Title: Protein content of sucrose-cushion ribosomes from zinc-limited Mycobacterium smegmatis complemented with the altRP operon (1 to 256 of 3082)

Ribosomes were pelleted through a sucrose cushion from Mycobacterium smegmatis grown in Sauton's medium without added zinc. The strain carries a deletion of the alternative ribosomal protein (altRP) operon with the operon reintroduced. The altRP operon encodes zinc-independent paralogs of ribosomal proteins used when zinc is scarce.

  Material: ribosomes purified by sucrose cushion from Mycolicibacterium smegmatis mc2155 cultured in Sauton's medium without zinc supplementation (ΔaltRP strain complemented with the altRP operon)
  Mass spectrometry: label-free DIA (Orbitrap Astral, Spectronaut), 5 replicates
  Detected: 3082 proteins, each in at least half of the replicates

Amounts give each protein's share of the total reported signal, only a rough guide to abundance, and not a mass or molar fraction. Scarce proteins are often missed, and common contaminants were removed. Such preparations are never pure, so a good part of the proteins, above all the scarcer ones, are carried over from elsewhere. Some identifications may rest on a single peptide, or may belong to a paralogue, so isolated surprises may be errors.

Gene,Protein id,Name,Amount (ppm),Seen in
rplL,A0QS63,Large ribosomal subunit protein bL12,39000,5/5
rpsJ,A0QSD0,Small ribosomal subunit protein uS10,27000,5/5
hup,Q9ZHC5,DNA-binding protein HupB,26000,5/5
rpsF,A0R7F9,Small ribosomal subunit protein bS6,26000,5/5
rplJ,A0QS62,Large ribosomal subunit protein uL10,25000,5/5
rpsD,A0QSL7,Small ribosomal subunit protein uS4,23000,5/5
rplR,A0QSG5,Large ribosomal subunit protein uL18,21000,5/5
rpsA,A0QYY6,Small ribosomal subunit protein bS1,20000,5/5
rpsE,A0QSG6,Small ribosomal subunit protein uS5,20000,5/5
rplI,A0R7F6,Large ribosomal subunit protein bL9,19000,5/5
rpsM,A0QSL5,Small ribosomal subunit protein uS13,17000,5/5
rpsG,A0QS97,Small ribosomal subunit protein uS7,17000,5/5
rplX,A0QSG0,Large ribosomal subunit protein uL24,16000,5/5
MSMEG_4891,A0R1V9,Alkyl hydroperoxide reductase C,14000,5/5
rplF,A0QSG4,Large ribosomal subunit protein uL6,14000,5/5
rplC,A0QSD1,Large ribosomal subunit protein uL3,14000,5/5
rplB,A0QSD4,Large ribosomal subunit protein uL2,13000,5/5
rpsI,A0QSP9,Small ribosomal subunit protein uS9,13000,5/5
glnA,A0R079,Glutamine synthetase,13000,5/5
rpmF,A0R3I9,Large ribosomal subunit protein bL32,13000,5/5
rpsQ,A0QSE0,Small ribosomal subunit protein uS17,12000,5/5
MSMEG_6049,A0R535,Secreted protein,12000,5/5
rplA,A0QS46,Large ribosomal subunit protein uL1,11000,5/5
MSMEG_4757,A0R1H7,Fatty acid synthase,11000,5/5
rplN,A0QSF9,Large ribosomal subunit protein uL14,10000,5/5
rpsS,A0QSD5,Small ribosomal subunit protein uS19,9600,5/5
rplW,A0QSD3,Large ribosomal subunit protein uL23,8900,5/5
ahpD,Q50441,Alkyl hydroperoxide reductase AhpD,8600,5/5
rplM,A0QSP8,Large ribosomal subunit protein uL13,8600,5/5
rpsP,A0QV37,Small ribosomal subunit protein bS16,8500,5/5
rpsC,A0QSD7,Small ribosomal subunit protein uS3,8400,5/5
groEL2,A0QQU5,Chaperonin GroEL 2,8400,5/5
MSMEG_3242,A0QXB7,Starvation-inducible DNA-binding protein or fine tangled pili major subunit,8100,5/5
rpmC,A0QSD9,Large ribosomal subunit protein uL29,8100,5/5
rplK,A0QS45,Large ribosomal subunit protein uL11,7700,5/5
rplE,A0QSG1,Large ribosomal subunit protein uL5,7400,5/5
MSMEG_2695,A0QVU2,35 kDa protein,7000,5/5
rplP,A0QSD8,Large ribosomal subunit protein uL16,6500,5/5
rpmI,A0QYU7,Large ribosomal subunit protein bL35,5600,5/5
rpsT,A0R102,Small ribosomal subunit protein bS20,5200,5/5
MSMEG_5732,A0R477,Monooxygenase,5200,5/5
rplT,A0QYU6,Large ribosomal subunit protein bL20,4800,5/5
groEL1,A0QSS4,Chaperonin GroEL 1,4600,5/5
rpsH,A0QSG3,Small ribosomal subunit protein uS8,4600,5/5
rpsN,A0R550,Small ribosomal subunit protein uS14A,4600,5/5
infB,A0QVM7,Translation initiation factor IF-2,4600,5/5
atpA,A0R202,ATP synthase subunit alpha,4500,5/5
rplY,A0R3D2,Large ribosomal subunit protein bL25,4500,5/5
MSMEG_1654,A0QSZ3,Isocitrate dehydrogenase,3900,5/5
MSMEG_5830,A0R4H0,29 kDa antigen Cfp29,3800,5/5
MSMEG_0643,A0QQ65,"Extracellular solute-binding protein, family protein 5, putative",3700,5/5
MSMEG_6189,A0R5H1,"Transcriptional regulator, Crp/Fnr family protein",3600,5/5
rpoA,A0QSL8,DNA-directed RNA polymerase subunit alpha,3600,5/5
rpmB,A0R552,Large ribosomal subunit protein bL28,3600,5/5
polA,A0QYZ2,DNA polymerase I,3500,5/5
gapA,A0QWW2,Glyceraldehyde-3-phosphate dehydrogenase,3300,5/5
atpD,A0R200,ATP synthase subunit beta,3200,5/5
MSMEG_4533,A0R0W7,Sulfate-binding protein,3200,5/5
lprG,A0QWU8,Lipoarabinomannan carrier protein LprG,3200,5/5
acpM,A0R0B3,Meromycolate extension acyl carrier protein,3200,5/5
rplD,A0QSD2,Large ribosomal subunit protein uL4,3100,5/5
eno,A0R3B8,Enolase,3000,5/5
rpmA,A0R150,Large ribosomal subunit protein bL27,3000,5/5
rplO,A0QSG8,Large ribosomal subunit protein uL15,3000,5/5
pepA,A0R069,Probable cytosol aminopeptidase,2900,5/5
MSMEG_3058,A0QWT6,Lipoprotein,2900,5/5
rpsB,A0QVB8,Small ribosomal subunit protein uS2,2900,5/5
atpFH,A0R203,ATP synthase subunit b-delta,2800,5/5
rpsO,A0QVQ3,Small ribosomal subunit protein uS15,2500,5/5
kgd,A0R2B1,Multifunctional 2-oxoglutarate metabolism enzyme,2500,5/5
tig,A0R199,Trigger factor,2500,5/5
rplV,A0QSD6,Large ribosomal subunit protein uL22,2400,5/5
MSMEG_6048,A0R534,Cobalamin synthesis protein/P47K,2400,5/5
etfA,A0QUV7,"Electron transfer flavoprotein, alpha subunit",2300,5/5
rpoB,P60281,DNA-directed RNA polymerase subunit beta,2300,5/5
rpsL,A0QS96,Small ribosomal subunit protein uS12,2200,5/5
MSMEG_2839,A0QW71,Transcriptional accessory protein,2100,5/5
rpoC,A0QS66,DNA-directed RNA polymerase subunit beta',2100,5/5
MSMEG_0424,A0QPJ9,Hsp20/alpha crystallin family protein,2100,5/5
MSMEG_5048,A0R2B0,EcsC protein family protein,2100,5/5
MSMEG_3811,A0QYW6,"Universal stress protein family protein, putative",2100,5/5
prcB,A0QZ47,Proteasome subunit beta,2000,5/5
MSMEG_1030,A0QR91,Monooxygenase,2000,5/5
bfr,A0QY79,Bacterioferritin,1900,5/5
MSMEG_5696,A0R441,'Cold-shock' DNA-binding domain protein,1900,5/5
ndh,A0QYD6,NADH:ubiquinone reductase (non-electrogenic),1900,5/5
sucB,A0R072,Dihydrolipoamide acetyltransferase component of pyruvate dehydrogenase complex,1800,5/5
MSMEG_3247,A0QXC0,Branched-chain amino acid ABC transporter substrate-binding protein,1800,5/5
MSMEG_1813,A0QTE7,Propionyl-CoA carboxylase beta chain,1800,5/5
MSMEG_6059,A0R543,IrpA,1700,5/5
etfB,A0QUV6,Electron transfer flavoprotein subunit beta,1600,5/5
atpG,A0R201,ATP synthase gamma chain,1600,5/5
rplQ,A0QSL9,Large ribosomal subunit protein bL17,1500,5/5
MSMEG_4242,A0R031,Transcriptional regulatory protein,1500,5/5
MSMEG_4692,A0R1B5,Uncharacterized protein MSMEG_4692/MSMEI_4575,1500,5/5
rbfA,A0QVM8,Ribosome-binding factor A,1500,5/5
MSMEG_6092,A0R576,Lsr2 protein,1400,5/5
serA,A0QUY2,D-3-phosphoglycerate dehydrogenase,1400,5/5
MSMEG_6783,A0R753,Integral membrane protein,1400,5/5
dnaK,A0QQC8,Chaperone protein DnaK,1300,5/5
rplU,A0R151,Large ribosomal subunit protein bL21,1300,5/5
MSMEG_3235,A0QXB0,"ABC-type amino acid transport system, secreted component",1300,5/5
sodC,A0QQQ1,Superoxide dismutase,1300,5/5
clpP,A0R198,ATP-dependent Clp protease proteolytic subunit,1300,5/5
clpC1,A0R574,ATP-dependent Clp protease ATP-binding subunit ClpC1,1200,5/5
MSMEG_6391,A0R616,Propionyl-CoA carboxylase beta chain,1100,5/5
rpsR2,A0R7F7,Small ribosomal subunit protein bS18B,1100,5/5
uppS,A0R0S4,Decaprenyl diphosphate synthase,1100,5/5
MSMEG_6242,A0R5M3,"Alcohol dehydrogenase, iron-containing",1100,5/5
MSMEG_2079,A0QU52,Alcohol dehydrogenase,980,5/5
MSMEG_6392,A0R617,Polyketide synthase,970,5/5
infA,A0QSL3,Translation initiation factor IF-1,950,5/5
MSMEG_3619,A0QYD4,Short chain dehydrogenase,950,5/5
rpmG2,A0R551,Large ribosomal subunit protein bL33B,950,5/5
mltG,A0QWQ6,Endolytic murein transglycosylase,940,5/5
MSMEG_0641,A0QQ63,Binding-protein-dependent transport systems inner membrane component,930,4/5
MSMEG_3595,A0QYB0,MarR family transcriptional regulator,920,5/5
MSMEG_5058,A0R2C0,"ABC transporter, ATP-binding protein SugC",920,5/5
thiO,A0QQK8,Glycine oxidase ThiO,900,5/5
MSMEG_3253,A0QXC6,SalK,890,5/5
MSMEG_6073,A0R557,Uncharacterized tRNA/rRNA methyltransferase MSMEG_6073/MSMEI_5913,880,5/5
MSMEG_1959,A0QTT7,UPF0182 protein MSMEG_1959/MSMEI_1915,870,5/5
clpB,A0QQF0,Chaperone protein ClpB,870,5/5
rpmH,A0R7K0,Large ribosomal subunit protein bL34,860,5/5
MSMEG_5070,A0R2D2,Trypsin,840,5/5
recA,Q59560,Protein RecA,830,5/5
whiA,A0QWV9,Probable cell division protein WhiA,830,5/5
purE,A0QTF3,N5-carboxyaminoimidazole ribonucleotide mutase,800,5/5
ftsY,A0QV26,Signal recognition particle receptor FtsY,800,5/5
tatA,A0QZ40,Sec-independent protein translocase protein TatA,800,5/5
moxR,A0QX24,"ATPase, MoxR family protein",800,5/5
wag31,A0R006,Cell wall synthesis protein Wag31,790,5/5
MSMEG_2410,A0QV12,Serine-threonine protein kinase,790,5/5
MSMEG_4351,A0R0D8,Oxidoreductase YjgI,790,5/5
MSMEG_3079,A0QWV7,Nucleotide-binding protein MSMEG_3079/MSMEI_3001,790,5/5
MSMEG_2426,A0QV28,Nitrogen regulatory protein P-II,790,5/5
MSMEG_3255,A0QXC8,"DoxX subfamily protein, putative",770,5/5
MSMEG_0750,A0QQG9,Membrane protein,770,5/5
atpC,A0R1Z9,ATP synthase epsilon chain,770,5/5
MSMEG_1957,A0QTT5,Hydrolase,770,5/5
MSMEG_4497,A0R0T1,PhoH-like protein,760,5/5
MSMEG_4303,A0R092,Methyltransferase,750,5/5
MSMEG_0550,A0QPX3,Sulfonate binding protein,730,5/5
MSMEG_6052,A0R537,"ABC transport protein, ATP-binding subunit",730,5/5
rpmJ,A0QSL4,Large ribosomal subunit protein bL36,730,5/5
lepA,A0R0Y9,Elongation factor 4,700,5/5
MSMEG_6518,A0R6E3,Uncharacterized protein MSMEG_6518/MSMEI_6344,700,5/5
MSMEG_0919,Q3I5Q7,HBHA-like protein,690,5/5
rpsK,A0QSL6,Small ribosomal subunit protein uS11,680,5/5
MSMEG_4722,A0R1E4,Short-chain dehydrogenase,680,5/5
ffh,A0QV32,Signal recognition particle protein,680,5/5
sucC,A0R3M4,Succinate--CoA ligase [ADP-forming] subunit beta,670,5/5
MSMEG_1076,A0QRD4,Acid stress chaperone HdeA,660,5/5
MSMEG_2727,A0QVX3,Glutamate binding protein,660,5/5
MSMEG_0640,A0QQ62,Oligopeptide transport ATP-binding protein OppD,660,5/5
sdhA,A0QT08,Succinate dehydrogenase flavoprotein subunit,660,5/5
MSMEG_4681,A0R1A4,DUF1542 domain-containing protein,650,5/5
pntA,A0QNN8,proton-translocating NAD(P)(+) transhydrogenase,620,5/5
rimM,A0QV39,Ribosome maturation factor RimM,620,5/5
MSMEG_0639,A0QQ61,Oligopeptide transport ATP-binding protein AppF,610,5/5
pnp,A0QVQ5,Polyribonucleotide nucleotidyltransferase,610,5/5
sufC,A0QX01,FeS assembly ATPase SufC,600,5/5
MSMEG_0505,A0QPS9,"Probable sugar ABC transporter, substrate-binding protein, putative",600,5/5
fadD32,A0R618,Long-chain-fatty-acid--AMP ligase FadD32,600,5/5
panC,A0R580,Pantothenate synthetase,600,5/5
nusG,A0QS44,Transcription termination/antitermination protein NusG,600,5/5
ligA,A0QUW7,DNA ligase A,600,5/5
rpmD,A0QSG7,Large ribosomal subunit protein uL30,590,4/5
katG1,A0R609,Catalase-peroxidase 1,590,5/5
MSMEG_0530,A0QPV3,Short chain dehydrogenase,590,5/5
MSMEG_0372,A0QPE7,"Oxidoreductase, short chain dehydrogenase/reductase family protein",590,5/5
MSMEG_6307,A0R5T7,Glutamine-binding periplasmic protein/glutamine transport system permease protein,590,5/5
secD,A0QWJ2,Protein translocase subunit SecD,580,5/5
MSMEG_1951,A0QTS9,Conserved domain protein,580,5/5
rpmG1,A0QS39,Large ribosomal subunit protein bL33A,580,5/5
MSMEG_3885,A0QZ38,DEAD/DEAH box helicase,570,5/5
sppA,A0QSH0,"Signal peptide peptidase SppA, 67K type",570,5/5
MSMEG_4287,A0R076,Integral membrane protein,570,5/5
MSMEG_5002,A0R266,Endonuclease GajA/Old nuclease/RecF-like AAA domain-containing protein,570,5/5
rnj,A0QVT2,Ribonuclease J,560,5/5
MSMEG_5512,A0R3L1,Magnesium chelatase,550,5/5
obg,A0R149,GTPase Obg,530,5/5
rplS,A0QV42,Large ribosomal subunit protein bL19,530,5/5
MSMEG_6219,A0R5K0,ATPase family protein associated with various cellular activities (AAA),530,5/5
bfrB,A0R647,Ferritin BfrB,520,5/5
rpmB,A0QV03,Large ribosomal subunit protein bL28,520,5/5
MSMEG_3149,A0QX26,VWFA domain-containing protein,520,5/5
gyrA,P48354,DNA gyrase subunit A,520,5/5
MSMEG_5086,A0R2E8,Very-long-chain acyl-CoA synthetase,520,5/5
MSMEG_1114,A0QRH0,Short chain dehydrogenase,520,5/5
MSMEG_6454,A0R679,Luciferase-like domain-containing protein,510,5/5
MSMEG_1039,A0QR99,Periplasmic binding protein,510,5/5
MSMEG_4188,A0QZX9,Short chain dehydrogenase,510,5/5
MSMEG_0913,A0QQX8,Methoxy mycolic acid synthase 1,510,5/5
groES,A0QSS3,Co-chaperonin GroES,500,5/5
khpA,A0QV38,RNA-binding protein KhpA,500,5/5
rpmE,A0R554,50S ribosomal protein L31,500,5/5
MSMEG_6388,A0R613,Probable arabinosyltransferase B,490,5/5
MSMEG_1642,A0QSY1,"ABC transporter, ATP-binding protein",490,5/5
ruvB,A0QWH6,Holliday junction branch migration complex subunit RuvB,480,5/5
MSMEG_4537,A0R0X1,Major membrane protein I,480,5/5
MSMEG_6753,A0R723,"Oxidoreductase, short chain dehydrogenase/reductase family protein",480,5/5
MSMEG_6747,A0R717,Oxidoreductase,470,5/5
MSMEG_4262,A0R051,Cytochrome bc1 complex Rieske iron-sulfur subunit,470,5/5
crgA,A0QNF8,Cell division protein CrgA,470,5/5
MSMEG_1028,A0QR89,Geranylgeranyl reductase,470,5/5
MSMEG_4495,A0R0S9,CBS domain protein,470,5/5
MSMEG_6050,A0R536,Solute-binding lipoprotein,470,5/5
eccA1,A0QNI9,ESX-1 secretion system protein EccA1,470,5/5
ahcY,A4ZHR8,Adenosylhomocysteinase,460,5/5
MSMEG_4484,A0R0R8,Conserved transmembrane protein,460,5/5
glfT2,A0R628,Galactofuranosyltransferase GlfT2,460,5/5
MSMEG_6941,A0R7J6,R3H domain-containing protein,460,5/5
rho,A0R218,Transcription termination factor Rho,450,5/5
fumC,A0R2U8,Fumarate hydratase class II,450,5/5
MSMEG_3148,A0QX25,DUF58 domain-containing protein,450,5/5
MSMEG_5611,A0R3V7,Spore protein,440,5/5
ehuB,A0R373,Ectoine/hydroxyectoine ABC transporter solute-binding protein,440,5/5
MSMEG_3155,A0QX32,Band 7 protein,440,5/5
infC,A0QYU8,Translation initiation factor IF-3,440,5/5
MSMEG_3250,A0QXC3,"ABC transporter, ATP-binding protein",430,5/5
mmpL3,A0QP27,Trehalose monomycolate exporter MmpL3,430,5/5
uvrB,A0QYX0,UvrABC system protein B,430,5/5
secA2,A0QYG9,Protein translocase subunit SecA 2,420,5/5
nrdE1/nrdE2,P0CG99,Ribonucleoside-diphosphate reductase subunit alpha 1,420,5/5
pyrB,A0QWS1,Aspartate carbamoyltransferase catalytic subunit,420,5/5
MSMEG_0033,A0QNG5,protein-serine/threonine phosphatase,420,5/5
MSMEG_3234,A0QXA9,Integral membrane protein,420,3/5
MSMEG_5706,A0R451,DNA 3'-5' helicase,420,5/5
MSMEG_1236,A0QRT9,Mpr protein,420,5/5
MSMEG_1516,A0QSL0,Thioredoxin reductase,410,5/5
nadE,A0R143,Glutamine-dependent NAD(+) synthetase,410,5/5
MSMEG_4535,A0R0W9,Trehalase,410,5/5
aceA,A0QQX6,Isocitrate lyase,410,5/5
MSMEG_0672,A0QQ93,GAF domain-containing protein,410,5/5
MSMEG_1001,A0QR65,"Acetyltransferase, gnat family protein, putative",410,5/5
nusA,A0QVM4,Transcription termination/antitermination protein NusA,400,5/5
MSMEG_5029,A0R293,Alkanal monooxygenase alpha chain,400,5/5
MSMEG_0575,A0QPZ8,MmpS1 protein,400,5/5
MSMEG_1999,A0QTX5,Uncharacterized protein,390,5/5
ilvC,A0QUX8,Ketol-acid reductoisomerase (NADP(+)),390,5/5
MSMEG_1684,A0QT22,Primosomal protein,390,5/5
secA1,P71533,Protein translocase subunit SecA 1,390,5/5
MSMEG_5485,A0R3I5,Molybdopterin biosynthesis protein,390,5/5
gyrB,A0QNE0,DNA gyrase subunit B,380,5/5
MSMEG_0224,A0QP01,O-methyltransferase MdmC,380,5/5
MSMEG_0114,A0QNP2,"Extracellular solute-binding protein, family protein 3",380,5/5
tuf,A0QS98,Elongation factor Tu,370,5/5
MSMEG_0695,A0QQB4,Isoniazid inductible protein IniA,370,5/5
glyA,A0R2V7,Serine hydroxymethyltransferase,370,5/5
MSMEG_0024,A0QNF6,Peptidyl-prolyl cis-trans isomerase,370,5/5
MSMEG_3620,A0QYD5,Luciferase-like domain-containing protein,370,5/5
MSMEG_6942,A0R7J7,Membrane protein insertase YidC,370,5/5
MSMEG_4273,A0R062,Integral membrane protein,370,5/5
murG,A0R016,UDP-N-acetylglucosamine--N-acetylmuramyl-(pentapeptide) pyrophosphoryl-undecaprenol N-acetylglucosamine transferase,370,5/5
rpsR1,A0R549,Small ribosomal subunit protein bS18A,370,5/5

Ribosomal proteins of both subunits fill most of the top of the list, led by the stalk protein bL12. A sucrose cushion gives a crude pellet, so large complexes that sediment with ribosomes, such as glutamine synthetase and fatty acid synthase, and abundant cytoplasmic proteins like AhpC and GroEL are also present. The nucleoid protein HupB ranks highly as well.